# Dtnbp1 (Dysbindin) in Mus musculus

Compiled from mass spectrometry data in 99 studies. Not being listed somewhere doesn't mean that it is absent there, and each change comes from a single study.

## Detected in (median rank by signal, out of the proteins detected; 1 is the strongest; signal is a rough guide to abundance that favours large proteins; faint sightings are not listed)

renal proximal tubule cells | no. 1200 of 2000 (1 study)
mini-oocytes | no. 2100 of 6000 (1 study)
spinal cord stem cell cultures | no. 2700 of 7700 (1 study)
cultured microglia | no. 2900 of 7000 (1 study)
full-grown oocytes | no. 2400 of 4200 (1 study)
glomerulus | no. 3400 of 7400 (2 studies, 2600 to 4300)
pancreas | no. 3600 of 7900 (1 study)
CD8+ T cells | no. 3500 of 7700 (2 studies, 3200 to 3900)
primary hepatocytes | no. 2800 of 4900 (2 studies, 2200 to 3500)
podocytes | no. 3600 of 7400 (1 study)
late 2-cell embryo | no. 3100 of 5200 (2 studies, 3000 to 3200)
primary neurons | no. 4100 of 9200 (1 study)
heart left ventricle | no. 3100 of 5000 (1 study)
late 1-cell embryo | no. 3200 of 5200 (2 studies, 3100 to 3200)
hematopoietic progenitor cells | no. 3500 of 6600 (1 study)
BV-2 cells | no. 3800 of 7100 (2 studies, 3500 to 4100)
MII oocytes | no. 3300 of 5200 (2 studies, 3200 to 3400)
liver | no. 3600 of 6400 (15 studies, middle half 2900 to 4200)
lung fibroblasts | no. 3800 of 7100 (1 study)
calvarial osteoblasts | no. 3200 of 4800 (1 study)
B16-F10 cells | no. 4000 of 7400 (1 study)
visceral adipose tissue | no. 4300 of 8700 (1 study)
IMG microglial cells | no. 4100 of 7700 (2 studies, 3200 to 5000)
skin fibroblasts | no. 3400 of 5400 (1 study)
peritoneal macrophages | no. 3900 of 6800 (1 study)
kidney | no. 3700 of 6000 (3 studies, 3600 to 5700)
retina | no. 3300 of 4800 (1 study)
subcutaneous adipose tissue | no. 4500 of 8700 (1 study)
brown adipose tissue | no. 4300 of 7900 (1 study)
C2C12 cells | no. 3800 of 6100 (2 studies, 3300 to 4300)
immortalized bone marrow-derived macrophages | no. 3900 of 6300 (1 study)
bone marrow-derived macrophages | no. 3900 of 6300 (6 studies, 2700 to 5500)
RAW264.7 cells | no. 3700 of 5700 (2 studies, 3400 to 4000)
gonadal white adipocytes | no. 4300 of 7600 (1 study)
liver sinusoidal endothelial cells | no. 4000 of 6500 (1 study)
kidney glomerulus | no. 4600 of 8800 (1 study)
spinal cord macrophages | no. 4600 of 8400 (1 study)
epididymal white adipose tissue | no. 4100 of 6700 (2 studies, 4100 to 4200)
neural progenitor cells | no. 4000 of 6300 (1 study)
microglia | no. 4300 of 7000 (5 studies, 2800 to 5000)
astrocytes | no. 4200 of 6800 (2 studies, 4100 to 4300)
gonadal adipose tissue | no. 4100 of 6400 (1 study)
embryonic fibroblasts | no. 4400 of 7300 (6 studies, 3500 to 5300)
small cell lung cancer cells | no. 4000 of 5700 (1 study)
intestine | no. 4600 of 7800 (2 studies, 4300 to 5000)
MH22a cells | no. 4200 of 6300 (1 study)
colon epithelial cells | no. 4800 of 7700 (1 study)
hepatoma cells | no. 5200 of 8600 (1 study)
pluripotent stem cells | no. 4700 of 7000 (1 study)
lung | no. 4900 of 7700 (2 studies, 3800 to 6000)
pancreatic islets | no. 5200 of 8500 (2 studies, 5100 to 5200)
kidney tubules | no. 4600 of 6600 (1 study)
spleen | no. 5200 of 8300 (5 studies, 2400 to 5900)
round spermatids | no. 4800 of 7000 (1 study)
posterior presomitic mesoderm | no. 5000 of 7400 (1 study)
fibroblasts | no. 5300 of 7900 (1 study)
anterior presomitic mesoderm | no. 5200 of 7500 (1 study)
somites | no. 5200 of 7500 (1 study)
testis | no. 6200 of 9600 (2 studies, 5500 to 6900)
brain | no. 6800 of 11000 (1 study)
glomeruli | no. 6700 of 9700 (1 study)

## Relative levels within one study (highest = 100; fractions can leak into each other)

cultured microglia 100, BV-2 cells 30, microglia 29

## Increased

medium conditioned for 24 h by gonadal white adipose tissue adipocytes from high-fat-diet-fed mice; medium from Atg7 knockout adipocytes vs medium from wild type adipocytes, both on high-fat diet: 2.2x (n=4)
heart tissue of mice; heterozygous Chchd10 mutant knock-in vs wild type: 1.4x (n=4)
immortalized mouse macrophages (wild type); LPS (6 h) vs untreated: 2.8x (n=3)
livers of adult female mice after 24 h fasting; hepatocyte Tsc1 knockout with RagA GTP vs wild type: 1.6x (n=4)
cytoplasmic fraction of livers from 3-month-old C57BL/6 mice; hepatocyte-specific Atg7 knockout vs control: 4.1x
liver of mice; high-fat diet vs normal chow diet: 1.5x (n=8)
cultured primary mouse mast cells; IgE and IL-4 vs untreated: 1.7x (n=4)
oocyte-like cells (mini-oocytes) induced in culture from mouse embryonic stem cells vs fully grown oocytes collected from ovaries of mice; 4F mini-oocytes (day 21) vs in vivo fully grown oocytes: 1.9x (n=3)
oocyte-like cells (mini-oocytes) induced in culture from mouse embryonic stem cells vs fully grown oocytes collected from ovaries of mice; 8F mini-oocytes (day 21) vs in vivo fully grown oocytes: 1.7x (n=3)

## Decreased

splenic CD23+ B cells from mice, purified and stimulated in vitro; TLR9 ligand added vs none, in wild-type B cells stimulated with anti-IgM and anti-CD40: 1.4x (n=4)
membrane fraction of bone marrow cells from INR leukemic mice co-cultured with bone marrow endothelial cells; Compound 27 Elovl1 inhibitor (7 days) vs vehicle: 2.5x (n=3)
oocytes isolated from mouse ovaries; postnatal day 15 vs day 10: 1.6x (n=6)
primary hepatocytes isolated from liver of adult male C57BL/6NTac mice and 2D-cultured vs liver of adult male C57BL/6NTac mice; 24 h 2D culture of primary hepatocytes vs whole liver: 2.2x (n=8)
right ventricle of adult mice; chronic hypoxia vs standard chow diet (normoxia): 1.6x (n=4)

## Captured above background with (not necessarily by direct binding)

biotin-phenol proximity-labeled streptavidin pull-downs from AAV-infected primary mouse cortical neurons; APEX2-CDK3 proximity labeling vs control AAV: 6.8x (n=3)

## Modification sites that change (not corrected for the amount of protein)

S11 phosphorylation (Q91WZ8): 3T3-L1 adipocytes differentiated in culture from fibroblasts; BCNU and auranofin (2 h) vs untreated, both stimulated with insulin: 2.3x higher (n=4)
S11 phosphorylation (Q91WZ8): Erk1-knockout, Erk2-null mouse embryonic stem cells expressing analogue-sensitive Erk2 Q103A and inducible cRAF-ErT2; 4OHT induction of cRAF-ErT2 (2 h) vs non-induced, both with DMSO: 7.8x higher (n=3)
S11 phosphorylation (Q91WZ8): Erk1-knockout, Erk2-null mouse embryonic stem cells expressing analogue-sensitive Erk2 Q103A and inducible cRAF-ErT2; 1-NM-PP1 vs DMSO pretreatment, both with 4OHT induction: 6.2x lower (n=3)
S340 phosphorylation (Q91WZ8): mouse Ba/F3 pro-B cells expressing JAK2 V617F; Ybx1 shRNA knockdown vs non-targeting shRNA: 1.5x higher (n=4)
S343 phosphorylation (Q91WZ8): mouse Ba/F3 pro-B cells expressing JAK2; JAK2 V617F vs wild-type JAK2, both untreated: 3.6x higher (n=4)